# BT_2263 Putative lipoprotein, Bacteroides thetaiotaomicron

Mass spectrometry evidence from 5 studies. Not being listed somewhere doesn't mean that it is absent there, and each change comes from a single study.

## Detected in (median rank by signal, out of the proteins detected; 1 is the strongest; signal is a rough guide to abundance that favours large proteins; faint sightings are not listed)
cultured cells  #460 of 2000 (3 studies, 180 to 460)
cultured cells (Bacteroides thetaiotaomicron with Agathobacter rectalis)  #590 of 2000 (1 study)

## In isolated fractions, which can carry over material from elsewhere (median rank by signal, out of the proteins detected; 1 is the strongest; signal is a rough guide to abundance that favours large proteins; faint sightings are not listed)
cultured cells, membranes  #74 of 3200 (1 study)
cultured cells, outer membrane vesicles  #36 of 760 (1 study)

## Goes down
egg-white protein vs glucose as sole carbon source — Bacteroides thetaiotaomicron VPI-5482 cultures in minimal medium — 3.6-fold (n=3)
BT1221 (G6PDH) deletion vs wild type — whole cells of Bacteroides thetaiotaomicron VPI-5482 — 9.1-fold (n=6)
rokA (glucokinase) deletion vs wild type — whole cells of Bacteroides thetaiotaomicron VPI-5482 — 5.3-fold (n=5)
rokA deletion in ppGpp0 background vs ppGpp0 alone — whole cells of Bacteroides thetaiotaomicron VPI-5482 — 3-fold (n=6)